# YWHAZ, 14-3-3 protein zeta/delta, Bos taurus

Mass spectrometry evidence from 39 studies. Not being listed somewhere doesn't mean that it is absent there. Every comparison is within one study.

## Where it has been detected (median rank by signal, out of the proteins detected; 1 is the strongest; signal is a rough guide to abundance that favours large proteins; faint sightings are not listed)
soft palate epithelial cells (Bos taurus with Foot-and-mouth disease virus): #13 of 2400 (1 study)
submandibular gland: #25 of 3100 (1 study)
myoblasts: #44 of 4800 (1 study)
testis: #58 of 4400 (1 study)
cerebral cortex: #33 of 1200 (1 study)
granulosa cells: #63 of 4100 (1 study)
peripheral blood lymphocytes: #47 of 1900 (1 study)
cumulus cells: #51 of 2100 (1 study)
vitreous humor: #48 of 1200 (1 study)
oocytes: #52 of 700 (2 studies, 41 to 63)
arcuate nucleus: #130 of 4300 (1 study)
corpus luteum: #83 of 1700 (1 study)
MDBK cells: #120 of 3100 (1 study)
blood serum: #42 of 400 (1 study)
endometrial epithelial cells: #92 of 1700 (1 study)
MDBK cells (Bos taurus with Caprine alphaherpesvirus 1): #140 of 3100 (1 study)
milk somatic cells: #100 of 1500 (1 study)
4-6 cell embryo: #120 of 1600 (1 study)
sperm: #130 of 1700 (3 studies, 120 to 180)
anterior pituitary: #210 of 3800 (1 study)
8-12 cell embryo: #140 of 1600 (1 study)
embryo: #140 of 1700 (1 study)
milk: #71 of 410 (1 study)
blastocyst: #190 of 2200 (2 studies, 140 to 240)
milk (Bos mutus with Bos taurus): #83 of 410 (1 study)
rumen wall: #140 of 560 (1 study)
rumen epithelium: #360 of 3000 (1 study)
kidney: #560 of 5200 (1 study)
skeletal muscle: #130 of 220 (1 study)
liver: #350 of 720 (1 study)

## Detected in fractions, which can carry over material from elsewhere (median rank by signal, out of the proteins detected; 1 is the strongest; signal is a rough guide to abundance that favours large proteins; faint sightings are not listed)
ovarian medulla, decellularized extracellular matrix: #51 of 2200 (1 study)
seminal plasma, extracellular vesicles: #59 of 1800 (1 study)
rod outer segments, membranes: #91 of 2900 (1 study)
vitreous humor, extracellular vesicles: #58 of 970 (1 study)
oviduct, decellularized extracellular matrix: #110 of 2500 (1 study)
ovarian cortex, decellularized extracellular matrix: #110 of 1900 (1 study)
endometrium, decellularized extracellular matrix: #140 of 1900 (1 study)
milk, extracellular vesicles: #71 of 490 (1 study)
uterine fluid, extracellular vesicles: #160 of 1600 (2 studies, 130 to 190)
lens cortex, soluble fraction: #110 of 710 (1 study)
articular cartilage, culture medium: #99 of 470 (1 study)
lens cortex, insoluble fraction: #170 of 1200 (1 study)
BL20 cells, extracellular vesicles (Bos taurus with Theileria annulata): #150 of 810 (1 study)
blood serum, filter-retained particles: #240 of 1100 (1 study)
heart, mitochondria: #740 of 3500 (1 study)

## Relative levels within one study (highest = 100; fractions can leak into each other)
ovarian medulla decellularized extracellular matrix 100, oviduct decellularized extracellular matrix 49, ovarian cortex decellularized extracellular matrix 45, endometrium decellularized extracellular matrix 28

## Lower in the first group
pregnancy month 1-2 vs estrous cycle day 8-12 [corpus luteum of German Fleckvieh dairy cows]: 1.5× (n=8)

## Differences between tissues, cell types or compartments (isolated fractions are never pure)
outer cortex region 2 vs inner cortex [insoluble fraction of lens cortex fiber cells from bovine lenses]: 1.5× lower (n=4)
ovarian cortex vs ovarian medulla [Bos taurus decellularized extracellular matrix]: 2.2× lower (n=10)